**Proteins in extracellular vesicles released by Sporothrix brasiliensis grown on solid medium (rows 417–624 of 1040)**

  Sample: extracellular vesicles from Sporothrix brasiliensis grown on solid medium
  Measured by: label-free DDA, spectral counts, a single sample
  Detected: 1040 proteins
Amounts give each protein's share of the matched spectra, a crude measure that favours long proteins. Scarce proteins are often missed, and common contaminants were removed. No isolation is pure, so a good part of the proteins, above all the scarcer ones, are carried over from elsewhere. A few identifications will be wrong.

{"gene": "SUB2", "accession": "A0ABP0C3M4", "description": "RNA helicase", "amount (ppm)": 760}
{"gene": "DRS1", "accession": "A0ABP0CTP4", "description": "RNA helicase", "amount (ppm)": 760}
{"gene": "BFR1", "accession": "A0ABP0D8W9", "description": "Multicopy suppressor of BFA (Brefeldin A)", "amount (ppm)": 760}
{"gene": "NdufS2", "accession": "A0ABP0D9D3", "description": "Ndufs2, NADH ubiquinone oxidoreductase 49 kd subunit", "amount (ppm)": 760}
{"gene": "PUT2", "accession": "A0ABP0DF13", "description": "Multifunctional fusion protein", "amount (ppm)": 760}
{"gene": "DIP2", "accession": "A0ABP0DZ36", "description": "Beta transducin", "amount (ppm)": 760}
{"gene": "ARC35", "accession": "A0ABP0BT40", "description": "Arp2/3 complex 34 kDa subunit", "amount (ppm)": 760}
{"gene": "VPS17", "accession": "A0ABP0B1F6", "description": "Vacuolar protein sorting-associated protein 17", "amount (ppm)": 760}
{"gene": "SEUCBS140593_000300", "accession": "A0ABP0ANN9", "description": "Ntf2 and rrm domain containing protein", "amount (ppm)": 760}
{"gene": "EGD1", "accession": "A0ABP0BIA6", "description": "Nascent polypeptide-associated complex subunit beta", "amount (ppm)": 760}
{"gene": "RHO3", "accession": "A0ABP0BK70", "description": "Rho GTPase", "amount (ppm)": 760}
{"gene": "ERV46", "accession": "A0ABP0BIL1", "description": "Endoplasmic reticulum-Golgi intermediate compartment protein", "amount (ppm)": 760}
{"gene": "RPS12", "accession": "A0ABP0AQI2", "description": "40S ribosomal protein S12", "amount (ppm)": 670}
{"gene": "LYS1", "accession": "A0ABP0AJR9", "description": "Saccharopine dehydrogenase", "amount (ppm)": 670}
{"gene": "SEPCBS119000_004748", "accession": "A0ABP0DTU9", "description": "Uncharacterized protein", "amount (ppm)": 670}
{"gene": "msp1", "accession": "A0ABP0DV86", "description": "dynamin GTPase", "amount (ppm)": 670}
{"gene": "TCB2", "accession": "A0ABP0AS61", "description": "Tricalbin-2", "amount (ppm)": 670}
{"gene": "CHS3_1", "accession": "A0ABP0ASA0", "description": "chitin synthase", "amount (ppm)": 670}
{"gene": "SEUCBS140593_000922", "accession": "A0ABP0ATY9", "description": "DUF221 domain protein", "amount (ppm)": 670}
{"gene": "LYS2", "accession": "A0ABP0AXL1", "description": "Alpha-aminoadipate reductase", "amount (ppm)": 670}
{"gene": "RRP5", "accession": "A0ABP0BAB9", "description": "rRNA bioproteinsis protein rrp5", "amount (ppm)": 670}
{"gene": "SOL1", "accession": "A0ABP0BML1", "description": "6-phosphogluconolactonase", "amount (ppm)": 670}
{"gene": "SEUCBS140593_004605", "accession": "A0ABP0BPM1", "description": "phosphoglycerate mutase (2,3-diphosphoglycerate-independent)", "amount (ppm)": 670}
{"gene": "IDH2", "accession": "A0ABP0BVH6", "description": "isocitrate dehydrogenase (NAD(+))", "amount (ppm)": 670}
{"gene": "NEO1", "accession": "A0ABP0BVH9", "description": "Phospholipid-transporting ATPase", "amount (ppm)": 670}
{"gene": "CHS2_2", "accession": "A0ABP0C287", "description": "Chitin synthase", "amount (ppm)": 670}
{"gene": "TYS1", "accession": "A0ABP0ALZ6", "description": "Tyrosine--tRNA ligase", "amount (ppm)": 670}
{"gene": "PEX6", "accession": "A0ABP0AP13", "description": "Peroxisomal ATPase PEX6", "amount (ppm)": 670}
{"gene": "SOD1", "accession": "A0ABP0CA52", "description": "Superoxide dismutase", "amount (ppm)": 670}
{"gene": "SEY1", "accession": "A0ABP0AWU6", "description": "Dynamin-like GTPase that mediates homotypic ER fusion", "amount (ppm)": 670}
{"gene": "SEUCBS140593_003085", "accession": "A0ABP0BC67", "description": "3-oxoacid CoA-transferase", "amount (ppm)": 670}
{"gene": "FIS1", "accession": "A0ABP0BFU2", "description": "Mitochondrial fission 1 protein", "amount (ppm)": 670}
{"gene": "STE24", "accession": "A0ABP0BGU2", "description": "CAAX prenyl protease", "amount (ppm)": 670}
{"gene": "NIK1", "accession": "A0ABP0BRI1", "description": "histidine kinase", "amount (ppm)": 670}
{"gene": "CYC1", "accession": "A0ABP0C628", "description": "Iso-1-cytochrome c", "amount (ppm)": 670}
{"gene": "ARO7", "accession": "A0ABP0C9A2", "description": "Chorismate mutase", "amount (ppm)": 670}
{"gene": "GPD1", "accession": "A0ABP0CN38", "description": "Glycerol-3-phosphate dehydrogenase", "amount (ppm)": 670}
{"gene": "EIF3H", "accession": "A0ABP0CRI9", "description": "Eukaryotic translation initiation factor 3 subunit H", "amount (ppm)": 670}
{"gene": "ACH1", "accession": "A0ABP0CTB5", "description": "Acetyl-CoA hydrolase", "amount (ppm)": 670}
{"gene": "LEM3", "accession": "A0ABP0E0K4", "description": "Alkylphosphocholine resistance protein lem3", "amount (ppm)": 670}
{"gene": "cox5", "accession": "A0ABP0BCZ9", "description": "Cytochrome c oxidase subunit 5B, mitochondrial", "amount (ppm)": 670}
{"gene": "SEUCBS140593_009157", "accession": "A0ABP0CV48", "description": "Protein YIP", "amount (ppm)": 670}
{"gene": "YLH47", "accession": "A0ABP0AKK2", "description": "LETM1 domain-containing protein ylh47", "amount (ppm)": 670}
{"gene": "YET3", "accession": "A0ABP0AQV5", "description": "Endoplasmic reticulum transmembrane protein", "amount (ppm)": 670}
{"gene": "SEUCBS140593_007700", "accession": "A0ABP0CFA8", "description": "short-chain 2-methylacyl-CoA dehydrogenase", "amount (ppm)": 670}
{"gene": "RPN8", "accession": "A0ABP0CCW1", "description": "Proteasome regulatory particle subunit", "amount (ppm)": 670}
{"gene": "CLF1", "accession": "A0ABP0BA78", "description": "NineTeen Complex (NTC) component", "amount (ppm)": 670}
{"gene": "CSR1_2", "accession": "A0ABP0CB94", "description": "Peptidyl-prolyl cis-trans isomerase", "amount (ppm)": 670}
{"gene": "RPL34B", "accession": "A0ABP0BA30", "description": "60S ribosomal protein L34B", "amount (ppm)": 670}
{"gene": "rfc1", "accession": "A0ABP0CJU4", "description": "Replication factor C subunit 1", "amount (ppm)": 670}
{"gene": "NCA2", "accession": "A0ABP0C914", "description": "Nuclear control of ATPase protein 2", "amount (ppm)": 670}
{"gene": "UTR2", "accession": "A0ABP0D1X2", "description": "Crh-like protein", "amount (ppm)": 670}
{"gene": "rps27", "accession": "A0ABP0AW76", "description": "40S ribosomal protein S27", "amount (ppm)": 670}
{"gene": "NEW1", "accession": "A0ABP0C1M1", "description": "[NU+] prion formation protein 1", "amount (ppm)": 670}
{"gene": "RGD1", "accession": "A0ABP0BYR2", "description": "Rho GTPase-activating protein", "amount (ppm)": 670}
{"gene": "DLD1_2", "accession": "A0ABP0BXM6", "description": "D-lactate ferricytochrome c oxidoreductase", "amount (ppm)": 670}
{"gene": "rpc2", "accession": "A0ABP0BN48", "description": "DNA-directed RNA polymerase subunit beta", "amount (ppm)": 670}
{"gene": "RFC5", "accession": "A0ABP0BDG1", "description": "Replication factor C (RF-C) subunit", "amount (ppm)": 670}
{"gene": "RPN6", "accession": "A0ABP0CL82", "description": "26S proteasome regulatory subunit rpn6", "amount (ppm)": 670}
{"gene": "VPS4", "accession": "A0ABP0BCM3", "description": "Vacuolar protein sorting-associated protein 4", "amount (ppm)": 670}
{"gene": "SEPCBS119000_001044", "accession": "A0ABP0D8I3", "description": "NADH-ubiquinone oxidoreductase 12 kDa subunit", "amount (ppm)": 670}
{"gene": "AHA1", "accession": "A0ABP0CWG1", "description": "Co-chaperone", "amount (ppm)": 670}
{"gene": "AFG3", "accession": "A0ABP0D944", "description": "AAA ATPase afg3", "amount (ppm)": 670}
{"gene": "ARP3", "accession": "A0ABP0D076", "description": "Actin-related protein 3", "amount (ppm)": 670}
{"gene": "CBK1", "accession": "A0ABP0D391", "description": "non-specific serine/threonine protein kinase", "amount (ppm)": 670}
{"gene": "SRP68", "accession": "A0ABP0DGN5", "description": "Signal recognition particle subunit SRP68", "amount (ppm)": 670}
{"gene": "SEPCBS119000_000869", "accession": "A0ABP0D7L5", "description": "DUF5672 domain-containing protein", "amount (ppm)": 670}
{"gene": "SEPCBS119000_003684", "accession": "A0ABP0DN01", "description": "CP-type G domain-containing protein", "amount (ppm)": 670}
{"gene": "SEUCBS140593_010694", "accession": "A0ABP0D208", "description": "DNA-directed RNA polymerase subunit", "amount (ppm)": 670}
{"gene": "SEUCBS140593_000723", "accession": "A0ABP0ASD4", "description": "Calcium-transporting ATPase", "amount (ppm)": 670}
{"gene": "UTP21", "accession": "A0ABP0B1C4", "description": "rRNA-processing protein utp21", "amount (ppm)": 670}
{"gene": "SSZ1", "accession": "A0ABP0B7W1", "description": "Hsp70 protein that interacts with Zuo1p", "amount (ppm)": 670}
{"gene": "SEUCBS140593_009829", "accession": "A0ABP0CY48", "description": "DUF5672 domain-containing protein", "amount (ppm)": 670}
{"gene": "NHP6", "accession": "A0ABP0D248", "description": "Non-histone chromosomal protein 6", "amount (ppm)": 670}
{"gene": "EFM5", "accession": "A0ABP0BQ62", "description": "Protein-lysine N-methyltransferase efm5", "amount (ppm)": 570}
{"gene": "RPL43", "accession": "A0ABP0BWW5", "description": "60S ribosomal protein L43", "amount (ppm)": 570}
{"gene": "ATP20", "accession": "A0ABP0E5D0", "description": "ATP synthase subunit G atp20", "amount (ppm)": 570}
{"gene": "rpl36", "accession": "A0ABP0ASC1", "description": "60S ribosomal protein L36", "amount (ppm)": 570}
{"gene": "SEUCBS140593_010241", "accession": "A0ABP0D0Q7", "description": "Type I Iterative PKS", "amount (ppm)": 570}
{"gene": "TIF11", "accession": "A0ABP0CZA1", "description": "Translation initiation factor 1A", "amount (ppm)": 570}
{"gene": "RIP1", "accession": "A0ABP0E3G3", "description": "Cytochrome b-c1 complex subunit Rieske, mitochondrial", "amount (ppm)": 570}
{"gene": "BIM1", "accession": "A0ABP0CNR9", "description": "Microtubule integrity protein mal3", "amount (ppm)": 570}
{"gene": "RDI1", "accession": "A0ABP0CH73", "description": "Rho GDP dissociation inhibitor", "amount (ppm)": 570}
{"gene": "HEM13_2", "accession": "A0ABP0CEW6", "description": "coproporphyrinogen oxidase", "amount (ppm)": 570}
{"gene": "CRC1", "accession": "A0ABP0CD90", "description": "Carnitine transporter", "amount (ppm)": 570}
{"gene": "NOP15", "accession": "A0ABP0CCM7", "description": "Nucleolar protein", "amount (ppm)": 570}
{"gene": "SEUCBS140593_005067", "accession": "A0ABP0BTN7", "description": "3-hydroxybutyryl-CoA dehydrogenase", "amount (ppm)": 570}
{"gene": "ATP4", "accession": "A0ABP0BSR6", "description": "ATP synthase subunit 4", "amount (ppm)": 570}
{"gene": "BDF1", "accession": "A0ABP0BKR8", "description": "Transcription initiation at TATA-containing promoter protein", "amount (ppm)": 570}
{"gene": "GOS1", "accession": "A0ABP0BJH9", "description": "Golgi SNAP receptor complex member 1", "amount (ppm)": 570}
{"gene": "SEUCBS140593_003767", "accession": "A0ABP0BHG4", "description": "electron-transferring-flavoprotein dehydrogenase", "amount (ppm)": 570}
{"gene": "RPL33B", "accession": "A0ABP0BES9", "description": "60S ribosomal protein L33B", "amount (ppm)": 570}
{"gene": "RPN11", "accession": "A0ABP0BDY6", "description": "Multicatalytic endopeptidase", "amount (ppm)": 570}
{"gene": "sbp1", "accession": "A0ABP0B0W1", "description": "Ran GTPase binding protein Sbp1", "amount (ppm)": 570}
{"gene": "tlg2", "accession": "A0ABP0AYK0", "description": "t-SNARE affecting a late Golgi compartment protein 2", "amount (ppm)": 570}
{"gene": "SEUCBS140593_001253", "accession": "A0ABP0AWU5", "description": "EF-hand domain-containing protein", "amount (ppm)": 570}
{"gene": "TIF35", "accession": "A0ABP0AKL4", "description": "Eukaryotic translation initiation factor 3 subunit G", "amount (ppm)": 570}
{"gene": "RPL26A", "accession": "A0ABP0D6P0", "description": "60S ribosomal protein L26A", "amount (ppm)": 570}
{"gene": "SEC4", "accession": "A0ABP0C927", "description": "GTP-binding protein", "amount (ppm)": 570}
{"gene": "PEP12", "accession": "A0ABP0D3J0", "description": "SNAP receptor", "amount (ppm)": 570}
{"gene": "SEPCBS57363_001550", "accession": "A0ABP0DDY5", "description": "Dihydrolipoamide acetyltransferase component of pyruvate dehydrogenase complex", "amount (ppm)": 570}
{"gene": "MPG1", "accession": "A0ABP0DVY5", "description": "Mannose-1-phosphate guanyltransferase", "amount (ppm)": 570}
{"gene": "SNU13", "accession": "A0ABP0C907", "description": "H/ACA ribonucleoprotein complex subunit 2", "amount (ppm)": 570}
{"gene": "ARP2", "accession": "A0ABP0CPU0", "description": "Actin-related protein 2", "amount (ppm)": 570}
{"gene": "SEUCBS140593_004754", "accession": "A0ABP0BR46", "description": "Rhamnolipids biosynthesis 3-oxoacyl-[acyl-carrier-protein] reductase", "amount (ppm)": 570}
{"gene": "GLC3", "accession": "A0ABP0BD58", "description": "1,4-alpha-glucan-branching enzyme", "amount (ppm)": 570}
{"gene": "ACS2", "accession": "A0ABP0BEI8", "description": "Acetyl-coenzyme A synthetase", "amount (ppm)": 570}
{"gene": "SEUCBS140593_003534", "accession": "A0ABP0BFY7", "description": "Transmembrane 9 superfamily member", "amount (ppm)": 570}
{"gene": "ARG6", "accession": "A0ABP0BKN5", "description": "Protein arg-6, mitochondrial", "amount (ppm)": 570}
{"gene": "FPR3", "accession": "A0ABP0BLC4", "description": "peptidylprolyl isomerase", "amount (ppm)": 570}
{"gene": "PRP43", "accession": "A0ABP0BMV6", "description": "RNA helicase", "amount (ppm)": 570}
{"gene": "STI1", "accession": "A0ABP0CB78", "description": "Hsp90 cochaperone", "amount (ppm)": 570}
{"gene": "SEUCBS140593_007183", "accession": "A0ABP0CBH8", "description": "Dipeptidyl peptidase 3", "amount (ppm)": 570}
{"gene": "vps5", "accession": "A0ABP0CCV5", "description": "Vacuolar protein sorting-associated protein vps5", "amount (ppm)": 570}
{"gene": "ATG20", "accession": "A0ABP0CFT2", "description": "Sorting nexin, cytoplasm-to-vacuole targeting pathway/endosomal sorting", "amount (ppm)": 570}
{"gene": "SEUCBS140593_008040", "accession": "A0ABP0CI55", "description": "Glutamate decarboxylase", "amount (ppm)": 570}
{"gene": "SEUCBS140593_008195", "accession": "A0ABP0CJH0", "description": "3-ketoacyl-CoA thiolase", "amount (ppm)": 570}
{"gene": "SWR1", "accession": "A0ABP0CC05", "description": "DNA helicase", "amount (ppm)": 570}
{"gene": "SEC22", "accession": "A0ABP0C665", "description": "Protein transport protein SEC22", "amount (ppm)": 570}
{"gene": "KRS1", "accession": "A0ABP0BTV8", "description": "lysine--tRNA ligase", "amount (ppm)": 570}
{"gene": "SEUCBS140593_004783", "accession": "A0ABP0BSE2", "description": "Eukaryotic translation initiation factor 3 subunit M", "amount (ppm)": 570}
{"gene": "SEC31_2", "accession": "A0ABP0CMB9", "description": "Protein transport protein SEC31", "amount (ppm)": 570}
{"gene": "MNN11", "accession": "A0ABP0BP71", "description": "Alpha-1,6-mannosyltransferase mnn11", "amount (ppm)": 570}
{"gene": "SDH2", "accession": "A0ABP0BL39", "description": "Succinate dehydrogenase [ubiquinone] iron-sulfur subunit, mitochondrial", "amount (ppm)": 570}
{"gene": "AMS1_1", "accession": "A0ABP0BDM6", "description": "alpha-mannosidase", "amount (ppm)": 570}
{"gene": "RAC1", "accession": "A0ABP0B7B4", "description": "Rho GTPase protein rac1", "amount (ppm)": 570}
{"gene": "SEUCBS140593_001929", "accession": "A0ABP0B2F0", "description": "Mitochondrial fusion protein", "amount (ppm)": 570}
{"gene": "VMA8", "accession": "A0ABP0AVL9", "description": "H(+)-transporting V1 sector ATPase subunit D", "amount (ppm)": 570}
{"gene": "ERG10", "accession": "A0ABP0APN8", "description": "acetyl-CoA C-acetyltransferase", "amount (ppm)": 570}
{"gene": "RFC2", "accession": "A0ABP0BV14", "description": "Subunit of heteropentameric Replication factor C (RF-C)", "amount (ppm)": 570}
{"gene": "CBS2", "accession": "A0ABP0D8E5", "description": "Serine hydroxymethyltransferase", "amount (ppm)": 570}
{"gene": "PTC5", "accession": "A0ABP0BDD6", "description": "[Pyruvate dehydrogenase [acetyl-transferring]]-phosphatase 1, mitochondrial", "amount (ppm)": 570}
{"gene": "SEUCBS140593_002534", "accession": "A0ABP0B785", "description": "ADP-ribosylation factor GTPase-activating protein", "amount (ppm)": 570}
{"gene": "GLN1", "accession": "A0ABP0D3X3", "description": "Glutamine synthetase", "amount (ppm)": 570}
{"gene": "EGD2", "accession": "A0ABP0E6A5", "description": "Nascent polypeptide-associated complex subunit alpha", "amount (ppm)": 570}
{"gene": "spn4", "accession": "A0ABP0BHT4", "description": "Septin spn4", "amount (ppm)": 570}
{"gene": "TUB1_2", "accession": "A0ABP0CRK8", "description": "Tubulin alpha chain", "amount (ppm)": 570}
{"gene": "RAX1", "accession": "A0ABP0AKK7", "description": "Bud site selection protein, Revert to axial protein 1", "amount (ppm)": 570}
{"gene": "SEUCBS140593_000391", "accession": "A0ABP0APK6", "description": "Uncharacterized protein", "amount (ppm)": 570}
{"gene": "SEUCBS140593_000660", "accession": "A0ABP0AS04", "description": "RanBD1 domain-containing protein", "amount (ppm)": 570}
{"gene": "SEUCBS140593_000799", "accession": "A0ABP0ASS8", "description": "Indoleamine 2,3-dioxygenase", "amount (ppm)": 570}
{"gene": "APL2", "accession": "A0ABP0B467", "description": "AP complex subunit beta", "amount (ppm)": 570}
{"gene": "CEF1", "accession": "A0ABP0B261", "description": "Pre-mRNA-splicing factor cef1", "amount (ppm)": 570}
{"gene": "SEC27", "accession": "A0ABP0B3I8", "description": "Coatomer subunit beta'", "amount (ppm)": 570}
{"gene": "YME2", "accession": "A0ABP0AWQ0", "description": "Mitochondrial escape protein 2", "amount (ppm)": 570}
{"gene": "SEPCBS57363_005644", "accession": "A0ABP0E287", "description": "Short-chain dehydrogenase/reductase family protein", "amount (ppm)": 570}
{"gene": "ENV7", "accession": "A0ABP0DRY9", "description": "non-specific serine/threonine protein kinase", "amount (ppm)": 570}
{"gene": "RHB1", "accession": "A0ABP0DN49", "description": "GTP-binding protein", "amount (ppm)": 570}
{"gene": "SEPCBS57363_002836", "accession": "A0ABP0DI25", "description": "Glycosyltransferase 2-like domain-containing protein", "amount (ppm)": 570}
{"gene": "CIR1", "accession": "A0ABP0DAD6", "description": "Probable electron transfer flavoprotein subunit beta", "amount (ppm)": 570}
{"gene": "YRA1", "accession": "A0ABP0D7F9", "description": "RNA-binding RNA annealing protein", "amount (ppm)": 570}
{"gene": "OSH6", "accession": "A0ABP0D5V1", "description": "Oxysterol-binding protein OBPa", "amount (ppm)": 570}
{"gene": "BRX1", "accession": "A0ABP0D0T4", "description": "Ribosome bioproteinsis protein brx1", "amount (ppm)": 570}
{"gene": "DHH1", "accession": "A0ABP0B449", "description": "ATP-dependent RNA helicase DHH1", "amount (ppm)": 570}
{"gene": "SPT5", "accession": "A0ABP0CYA7", "description": "Transcription elongation factor SPT5", "amount (ppm)": 570}
{"gene": "DBP3", "accession": "A0ABP0BQY6", "description": "RNA helicase", "amount (ppm)": 480}
{"gene": "SEUCBS140593_004746", "accession": "A0ABP0BQV4", "description": "Acyl-CoA dehydrogenase", "amount (ppm)": 480}
{"gene": "STE18", "accession": "A0ABP0BM63", "description": "Guanine nucleotide-binding protein subunit gamma", "amount (ppm)": 480}
{"gene": "rna1", "accession": "A0ABP0BKX6", "description": "Ran GAP Rna1", "amount (ppm)": 480}
{"gene": "SEUCBS140593_003311", "accession": "A0ABP0BE33", "description": "NAD-dependent epimerase/dehydratase domain-containing protein", "amount (ppm)": 480}
{"gene": "SNX3", "accession": "A0ABP0B7V0", "description": "Sorting nexin-3", "amount (ppm)": 480}
{"gene": "FBA1", "accession": "A0ABP0D5G3", "description": "Fructose-bisphosphate aldolase", "amount (ppm)": 480}
{"gene": "UTP25", "accession": "A0ABP0ARX2", "description": "U3 small nucleolar RNA-associated protein 25", "amount (ppm)": 480}
{"gene": "ERV25", "accession": "A0ABP0BTQ0", "description": "Vesicle coat component", "amount (ppm)": 480}
{"gene": "NPR1_1", "accession": "A0ABP0AVW4", "description": "Nitrogen permease reactivator protein", "amount (ppm)": 480}
{"gene": "CAR1", "accession": "A0ABP0B404", "description": "Arginase", "amount (ppm)": 480}
{"gene": "SEUCBS140593_003590", "accession": "A0ABP0BGD1", "description": "Annexin", "amount (ppm)": 480}
{"gene": "APR1", "accession": "A0ABP0BNY7", "description": "Aspartic proteinase", "amount (ppm)": 480}
{"gene": "PHO88", "accession": "A0ABP0BQ10", "description": "Phosphate transporter (Pho88)", "amount (ppm)": 480}
{"gene": "SEUCBS140593_004985", "accession": "A0ABP0BSJ5", "description": "NIPSNAP domain-containing protein", "amount (ppm)": 480}
{"gene": "PDA1", "accession": "A0ABP0BWF5", "description": "Pyruvate dehydrogenase E1 component subunit alpha", "amount (ppm)": 480}
{"gene": "SEUCBS140593_000019", "accession": "A0ABP0AJQ9", "description": "VPS9 domain-containing protein", "amount (ppm)": 480}
{"gene": "ERP38", "accession": "A0ABP0C709", "description": "protein disulfide-isomerase", "amount (ppm)": 480}
{"gene": "ERV29", "accession": "A0ABP0DXR7", "description": "ER-derived vesicles protein erv29", "amount (ppm)": 480}
{"gene": "SEPCBS57363_003704", "accession": "A0ABP0DPX1", "description": "Histone H1", "amount (ppm)": 480}
{"gene": "RPS28A", "accession": "A0ABP0DFJ9", "description": "40S ribosomal protein S28", "amount (ppm)": 480}
{"gene": "TMN2", "accession": "A0ABP0CZJ2", "description": "Transmembrane 9 superfamily member", "amount (ppm)": 480}
{"gene": "TAL1", "accession": "A0ABP0CAH3", "description": "Transaldolase", "amount (ppm)": 480}
{"gene": "SEUCBS140593_000944", "accession": "A0ABP0AU30", "description": "Probable lysosomal cobalamin transporter", "amount (ppm)": 480}
{"gene": "SEPCBS57363_005992", "accession": "A0ABP0E2I2", "description": "UDP-galactopyranose mutase", "amount (ppm)": 480}
{"gene": "GAR1_1", "accession": "A0ABP0DQE0", "description": "H/ACA ribonucleoprotein complex subunit", "amount (ppm)": 480}
{"gene": "DNF1", "accession": "A0ABP0DQ28", "description": "Phospholipid-transporting ATPase", "amount (ppm)": 480}
{"gene": "PFK1", "accession": "A0ABP0DHJ6", "description": "ATP-dependent 6-phosphofructokinase", "amount (ppm)": 480}
{"gene": "SEPCBS57363_000855", "accession": "A0ABP0D9M4", "description": "Peptidase S59 domain-containing protein", "amount (ppm)": 480}
{"gene": "SEPCBS119000_000012", "accession": "A0ABP0D4K3", "description": "37S ribosomal protein", "amount (ppm)": 480}
{"gene": "SEUCBS140593_010209", "accession": "A0ABP0D286", "description": "Solute carrier family 25 (Mitochondrial citrate transporter), member 1", "amount (ppm)": 480}
{"gene": "A0ABP0CXS5", "accession": "A0ABP0CXS5", "description": "Histone H4-like TAF Taf6, SAGA complex subunit", "amount (ppm)": 480}
{"gene": "GDA1", "accession": "A0ABP0CXJ4", "description": "guanosine-diphosphatase", "amount (ppm)": 480}
{"gene": "SEUCBS140593_009276", "accession": "A0ABP0CTQ1", "description": "Pyruvate decarboxylase", "amount (ppm)": 480}
{"gene": "GLK1", "accession": "A0ABP0CT70", "description": "Phosphotransferase", "amount (ppm)": 480}
{"gene": "xyl1", "accession": "A0ABP0CP68", "description": "D-xylose reductase", "amount (ppm)": 480}
{"gene": "MVD1", "accession": "A0ABP0CMH0", "description": "Diphosphomevalonate decarboxylase", "amount (ppm)": 480}
{"gene": "ROT2", "accession": "A0ABP0CHI1", "description": "alpha-glucosidase", "amount (ppm)": 480}
{"gene": "RPF2", "accession": "A0ABP0C6K1", "description": "Ribosome production factor 2 homolog", "amount (ppm)": 480}
{"gene": "SEC63", "accession": "A0ABP0BXA8", "description": "Secretory subunit", "amount (ppm)": 480}
{"gene": "ssr3", "accession": "A0ABP0AWN2", "description": "SWI/SNF and RSC complex subunit Ssr3", "amount (ppm)": 480}
{"gene": "exo2", "accession": "A0ABP0APX2", "description": "5'-3' exoribonuclease 1", "amount (ppm)": 480}
{"gene": "DBP10", "accession": "A0ABP0AQE1", "description": "RNA helicase", "amount (ppm)": 480}
{"gene": "PRE5", "accession": "A0ABP0BHW1", "description": "Proteasome subunit alpha type", "amount (ppm)": 480}
{"gene": "PYK1", "accession": "A0ABP0AN59", "description": "Pyruvate kinase", "amount (ppm)": 480}
{"gene": "SEC18", "accession": "A0ABP0BMI1", "description": "Vesicular-fusion protein SEC18", "amount (ppm)": 480}
{"gene": "PRP5", "accession": "A0ABP0BJ85", "description": "RNA helicase", "amount (ppm)": 480}
{"gene": "CPA2", "accession": "A0ABP0BVX1", "description": "carbamoyl-phosphate synthase (ammonia)", "amount (ppm)": 480}
{"gene": "HEM15", "accession": "A0ABP0AQC5", "description": "Ferrochelatase", "amount (ppm)": 480}
{"gene": "NTH1_2", "accession": "A0ABP0BQ87", "description": "Trehalase", "amount (ppm)": 480}
{"gene": "WSC4", "accession": "A0ABP0B1B7", "description": "Cell wall integrity and stress response component 4", "amount (ppm)": 480}
{"gene": "apm1_1", "accession": "A0ABP0B2F9", "description": "AP-1 adaptor complex mu subunit Apm1", "amount (ppm)": 480}
{"gene": "LEU4", "accession": "A0ABP0B780", "description": "2-isopropylmalate synthase", "amount (ppm)": 480}